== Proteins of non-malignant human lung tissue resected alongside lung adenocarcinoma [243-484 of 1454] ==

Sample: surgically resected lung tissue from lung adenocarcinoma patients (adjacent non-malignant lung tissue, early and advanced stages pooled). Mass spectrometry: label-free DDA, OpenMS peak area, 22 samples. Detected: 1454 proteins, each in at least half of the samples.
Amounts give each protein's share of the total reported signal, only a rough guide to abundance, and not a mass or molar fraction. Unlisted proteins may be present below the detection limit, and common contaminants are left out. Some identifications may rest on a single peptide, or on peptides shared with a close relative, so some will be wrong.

Complement factor B (CFB): 0.045%; Annexin A4 (ANXA4): 0.045%; Peptidyl-prolyl cis-trans isomerase FKBP3 (FKBP3): 0.044%; Staphylococcal nuclease domain-containing protein 1 (SND1): 0.044%; Translationally-controlled tumor protein (TPT1): 0.044%; 14-3-3 protein theta (YWHAQ): 0.044%; C4b-binding protein alpha chain (C4BPA): 0.044%; Scaffold protein ILK (ILK): 0.044%; Glutathione S-transferase Mu 3 (GSTM3): 0.044%; Destrin (DSTN): 0.043%; Immunoglobulin lambda variable 3-21 (IGLV3-21): 0.043%; Allograft inflammatory factor 1 (AIF1): 0.043%; Cystatin-B (CSTB): 0.043%; Heat shock protein HSP 90-beta (HSP90AB1): 0.043%; Alpha-2-HS-glycoprotein (AHSG): 0.043%; Cathepsin G (CTSG): 0.043%; D-dopachrome decarboxylase (DDT): 0.043%; Tropomyosin alpha-1 chain (TPM1): 0.043%; Nestin (NES): 0.042%; Protein S100-A8 (S100A8): 0.042%; Filamin-B (FLNB): 0.042%; Fatty acid-binding protein, adipocyte (FABP4): 0.042%; Microtubule-actin cross-linking factor 1, isoforms 1/2/3/4/5 (MACF1): 0.042%; Serine/arginine-rich splicing factor 1 (SRSF1): 0.042%; Fibrillin-1 (FBN1): 0.042%; Complement factor H (CFH): 0.041%; Proteasome subunit alpha type-5 (PSMA5): 0.041%; Fructose-1,6-bisphosphatase 1 (FBP1): 0.041%; Proteasome activator complex subunit 1 (PSME1): 0.04%.
14-3-3 protein gamma (YWHAG): 0.04%; Elongation factor 1-delta (EEF1D): 0.04%; Neutrophil elastase (ELANE): 0.04%; Calpain small subunit 1 (CAPNS1): 0.04%; U1 small nuclear ribonucleoprotein A (SNRPA): 0.04%; Dynein light chain 1, cytoplasmic (DYNLL1): 0.04%; Calpain-1 catalytic subunit (CAPN1): 0.04%; Beta-hexosaminidase subunit beta (HEXB): 0.04%; LIM and SH3 domain protein 1 (LASP1): 0.039%; Endoplasmic reticulum resident protein 29 (ERP29): 0.039%; Alcohol dehydrogenase class-3 (ADH5): 0.039%; Immunoglobulin lambda-like polypeptide 5 (IGLL5): 0.039%; Collagen alpha-2(VI) chain (COL6A2): 0.039%; Heterogeneous nuclear ribonucleoprotein U (HNRNPU): 0.038%; Sorting nexin-12 (SNX12): 0.038%; Decorin (DCN): 0.038%; Hydroxyacyl-coenzyme A dehydrogenase, mitochondrial (HADH): 0.038%; Guanine nucleotide-binding protein G(I)/G(S)/G(T) subunit beta-2 (GNB2): 0.038%; Lactotransferrin (LTF): 0.038%; Hepatoma-derived growth factor (HDGF): 0.038%; Astrocytic phosphoprotein PEA-15 (PEA15): 0.038%; Apolipoprotein D (APOD): 0.038%; Glyoxalase domain-containing protein 4 (GLOD4): 0.038%; Myosin-14 (MYH14): 0.037%; Cell surface glycoprotein MUC18 (MCAM): 0.037%; Thioredoxin-dependent peroxide reductase, mitochondrial (PRDX3): 0.037%; ADP-ribosylation factor-binding protein GGA1 (GGA1): 0.037%; Ubiquitin carboxyl-terminal hydrolase 14 (USP14): 0.037%; Actin-related protein 2/3 complex subunit 2 (ARPC2): 0.037%.
Acid ceramidase (ASAH1): 0.037%; Myristoylated alanine-rich C-kinase substrate (MARCKS): 0.037%; Basal cell adhesion molecule (BCAM): 0.037%; Calpain-2 catalytic subunit (CAPN2): 0.037%; ADP-ribosylation factor 4 (ARF4): 0.037%; Inter-alpha-trypsin inhibitor heavy chain H2 (ITIH2): 0.037%; Cytochrome c (CYCS): 0.036%; Superoxide dismutase [Cu-Zn] (SOD1): 0.036%; Heterogeneous nuclear ribonucleoprotein H3 (HNRNPH3): 0.036%; Ras-related protein Rab-1B (RAB1B): 0.036%; Apolipoprotein C-II (APOC2): 0.036%; Zyxin (ZYX): 0.036%; LIM and senescent cell antigen-like-containing domain protein 2 (LIMS2): 0.036%; Major vault protein (MVP): 0.036%; Anterior gradient protein 2 homolog (AGR2): 0.036%; Stress-70 protein, mitochondrial (HSPA9): 0.036%; Transforming protein RhoA (RHOA): 0.036%; Plasminogen (PLG): 0.036%; Poly(rC)-binding protein 1 (PCBP1): 0.035%; EGF-containing fibulin-like extracellular matrix protein 1 (EFEMP1): 0.035%; Large ribosomal subunit protein uL11 (RPL12): 0.035%; 14-3-3 protein beta/alpha (YWHAB): 0.035%; Actin-related protein 2/3 complex subunit 1B (ARPC1B): 0.035%; 14-3-3 protein eta (YWHAH): 0.035%; Myeloblastin (PRTN3): 0.035%; ADP-ribosylation factor 3 (ARF3): 0.035%; DCC-interacting protein 13-alpha (APPL1): 0.035%; Succinate--CoA ligase [ADP/GDP-forming] subunit alpha, mitochondrial (SUCLG1): 0.035%; Tripeptidyl-peptidase 1 (TPP1): 0.035%.
Septin-2 (SEPTIN2): 0.034%; Fibulin-2 (FBLN2): 0.034%; Dihydropteridine reductase (QDPR): 0.034%; Plastin-3 (PLS3): 0.034%; Band 3 anion transport protein (SLC4A1): 0.034%; Protein disulfide-isomerase A4 (PDIA4): 0.034%; Succinyl-CoA:3-ketoacid coenzyme A transferase 1, mitochondrial (OXCT1): 0.034%; Synaptic vesicle membrane protein VAT-1 homolog (VAT1): 0.034%; Malate dehydrogenase, mitochondrial (MDH2): 0.034%; Myeloid-derived growth factor (MYDGF): 0.034%; Actin-related protein 2 (ACTR2): 0.034%; Lamin-B1 (LMNB1): 0.034%; Acidic leucine-rich nuclear phosphoprotein 32 family member A (ANP32A): 0.034%; Non-POU domain-containing octamer-binding protein (NONO): 0.034%; Serine/arginine-rich splicing factor 2 (SRSF2): 0.034%; Ankyrin-1 (ANK1): 0.034%; T-complex protein 1 subunit theta (CCT8): 0.033%; Heterogeneous nuclear ribonucleoprotein M (HNRNPM): 0.033%; Immunoglobulin lambda variable 3-25 (IGLV3-25): 0.033%; Hematopoietic progenitor cell antigen CD34 (CD34): 0.033%; Immunoglobulin heavy constant gamma 4 (IGHG4): 0.033%; Olfactomedin-like protein 1 (OLFML1): 0.033%; Glutaredoxin-1 (GLRX): 0.033%; POTE ankyrin domain family member F (POTEF): 0.033%; Large ribosomal subunit protein uL23 (RPL23A): 0.033%; Laminin subunit gamma-1 (LAMC1): 0.033%; Small ribosomal subunit protein uS3 (RPS3): 0.033%; HLA class II histocompatibility antigen, DR alpha chain (HLA-DRA): 0.033%; Glutamate dehydrogenase 1, mitochondrial (GLUD1): 0.032%.
Actin-related protein 2/3 complex subunit 4 (ARPC4): 0.032%; Protein AMBP (AMBP): 0.032%; Costars family protein ABRACL (ABRACL): 0.032%; Reticulon-4 (RTN4): 0.032%; CCN family member 5 (CCN5): 0.032%; Transcription factor A, mitochondrial (TFAM): 0.032%; Cytoplasmic dynein 1 heavy chain 1 (DYNC1H1): 0.032%; Amine oxidase [copper-containing] 3 (AOC3): 0.032%; Large ribosomal subunit protein eL20 (RPL18A): 0.032%; Ubiquitin-ribosomal protein eS31 fusion protein (RPS27A): 0.032%; Tubulin beta chain (TUBB): 0.032%; CD59 glycoprotein (CD59): 0.032%; Lysozyme C (LYZ): 0.031%; Immunoglobulin heavy variable 1-46 (IGHV1-46): 0.031%; Dynein light chain 2, cytoplasmic (DYNLL2): 0.031%; BTB/POZ domain-containing protein KCTD12 (KCTD12): 0.031%; WD repeat-containing protein 1 (WDR1): 0.031%; Histidine-rich glycoprotein (HRG): 0.031%; Small ribosomal subunit protein eS1 (RPS3A): 0.031%; Dihydropyrimidinase-related protein 3 (DPYSL3): 0.031%; Inorganic pyrophosphatase (PPA1): 0.031%; Calcium-regulated heat-stable protein 1 (CARHSP1): 0.031%; Aldo-keto reductase family 1 member C3 (AKR1C3): 0.031%; Guanine nucleotide-binding protein G(I)/G(S)/G(T) subunit beta-1 (GNB1): 0.031%; Glutathione S-transferase omega-1 (GSTO1): 0.03%; Serum amyloid P-component (APCS): 0.03%; Stress-induced-phosphoprotein 1 (STIP1): 0.03%; Cell division control protein 42 homolog (CDC42): 0.03%; Inter-alpha-trypsin inhibitor heavy chain H4 (ITIH4): 0.03%.
Tropomyosin beta chain (TPM2): 0.03%; Lymphocyte-specific protein 1 (LSP1): 0.03%; Actin-related protein 2/3 complex subunit 3 (ARPC3): 0.03%; Splicing factor 3B subunit 4 (SF3B4): 0.03%; Dermatopontin (DPT): 0.029%; Neutral alpha-glucosidase AB (GANAB): 0.029%; Putative hydrolase DDAH2 (DDAH2): 0.029%; Prostaglandin E synthase 3 (PTGES3): 0.029%; Tight junction protein 1 (TJP1): 0.029%; Chromobox protein homolog 3 (CBX3): 0.029%; SUN domain-containing protein 2 (SUN2): 0.029%; Ubiquitin-conjugating enzyme E2 L3 (UBE2L3): 0.029%; Early endosome antigen 1 (EEA1): 0.029%; Very long-chain specific acyl-CoA dehydrogenase, mitochondrial (ACADVL): 0.029%; Pigment epithelium-derived factor (SERPINF1): 0.029%; Microtubule-associated protein 4 (MAP4): 0.029%; AP-2 complex subunit mu (AP2M1): 0.029%; Growth factor receptor-bound protein 2 (GRB2): 0.029%; Calpastatin (CAST): 0.029%; 3-hydroxyacyl-CoA dehydrogenase type-2 (HSD17B10): 0.029%; Galactokinase (GALK1): 0.029%; Fibromodulin (FMOD): 0.029%; Apolipoprotein E (APOE): 0.029%; Dematin (DMTN): 0.028%; Fatty acid-binding protein, heart (FABP3): 0.028%; Adipogenesis regulatory factor (ADIRF): 0.028%; Ribosome-binding protein 1 (RRBP1): 0.028%; Latexin (LXN): 0.028%; Calumenin (CALU): 0.028%.
Extracellular superoxide dismutase [Cu-Zn] (SOD3): 0.028%; Ubiquitin-like modifier-activating enzyme 1 (UBA1): 0.028%; Complement component C7 (C7): 0.028%; UV excision repair protein RAD23 homolog B (RAD23B): 0.028%; Proteasome activator complex subunit 2 (PSME2): 0.028%; Serine/arginine-rich splicing factor 10 (SRSF10): 0.028%; Calponin-2 (CNN2): 0.028%; Complement component C9 (C9): 0.028%; Isocitrate dehydrogenase [NADP], mitochondrial (IDH2): 0.028%; Heterogeneous nuclear ribonucleoprotein R (HNRNPR): 0.028%; 26S proteasome non-ATPase regulatory subunit 11 (PSMD11): 0.028%; Hypoxia up-regulated protein 1 (HYOU1): 0.028%; RNA-binding protein 14 (RBM14): 0.027%; Tenascin-X (TNXB): 0.027%; Proliferation-associated protein 2G4 (PA2G4): 0.027%; Peroxisomal multifunctional enzyme type 2 (HSD17B4): 0.027%; Adenylate kinase isoenzyme 1 (AK1): 0.027%; Elongation factor 1-gamma (EEF1G): 0.027%; Immunoglobulin heavy variable 3-7 (IGHV3-7): 0.027%; Tryptophan--tRNA ligase, cytoplasmic (WARS1): 0.027%; Thy-1 membrane glycoprotein (THY1): 0.027%; Glycogenin-1 (GYG1): 0.027%; Perilipin-3 (PLIN3): 0.027%; Unconventional myosin-Ic (MYO1C): 0.027%; Serine--tRNA ligase, cytoplasmic (SARS1): 0.027%; NADH-cytochrome b5 reductase 3 (CYB5R3): 0.026%; Enoyl-CoA delta isomerase 1, mitochondrial (ECI1): 0.026%; Actin-binding protein WASF2 (WASF2): 0.026%; Collagen alpha-6(VI) chain (COL6A6): 0.026%.
Tumor protein D54 (TPD52L2): 0.026%; Cytosolic non-specific dipeptidase (CNDP2): 0.026%; Coagulation factor XIII A chain (F13A1): 0.026%; Apolipoprotein C-I (APOC1): 0.026%; Immunoglobulin heavy variable 3-23 (IGHV3-23): 0.026%; POTE ankyrin domain family member I (POTEI): 0.026%; Homeodomain-only protein (HOPX): 0.026%; Aldo-keto reductase family 1 member B1 (AKR1B1): 0.026%; Succinate--CoA ligase [GDP-forming] subunit beta, mitochondrial (SUCLG2): 0.026%; Periplakin (PPL): 0.026%; Lysosome-associated membrane glycoprotein 1 (LAMP1): 0.026%; Cytosol aminopeptidase (LAP3): 0.026%; Protein canopy homolog 2 (CNPY2): 0.026%; Tensin-1 (TNS1): 0.026%; Carbonic anhydrase 3 (CA3): 0.026%; Periostin (POSTN): 0.026%; Caldesmon (CALD1): 0.025%; Collagen alpha-1(IV) chain (COL4A1): 0.025%; Marginal zone B- and B1-cell-specific protein (MZB1): 0.025%; Platelet basic protein (PPBP): 0.025%; Pro-cathepsin H (CTSH): 0.025%; Serine/arginine-rich splicing factor 7 (SRSF7): 0.025%; Small ribosomal subunit protein uS2 (RPSA): 0.025%; Putative protein-lysine deacylase ABHD14B (ABHD14B): 0.025%; Superoxide dismutase [Mn], mitochondrial (SOD2): 0.025%; Clathrin light chain B (CLTB): 0.025%; Large ribosomal subunit protein eL32 (RPL32): 0.025%; Small ribosomal subunit protein uS10 (RPS20): 0.025%; Inter-alpha-trypsin inhibitor heavy chain H1 (ITIH1): 0.025%.
Angiotensinogen (AGT): 0.024%; Malate dehydrogenase, cytoplasmic (MDH1): 0.024%; Protein disulfide-isomerase A6 (PDIA6): 0.024%; ATP synthase F(1) complex subunit delta, mitochondrial (ATP5F1D): 0.024%; ATP synthase peripheral stalk subunit F6, mitochondrial (ATP5PF): 0.024%; Heterogeneous nuclear ribonucleoprotein A/B (HNRNPAB): 0.024%; COP9 signalosome complex subunit 4 (COPS4): 0.024%; Carbonyl reductase [NADPH] 1 (CBR1): 0.024%; von Willebrand factor (VWF): 0.024%; Calcyclin-binding protein (CACYBP): 0.024%.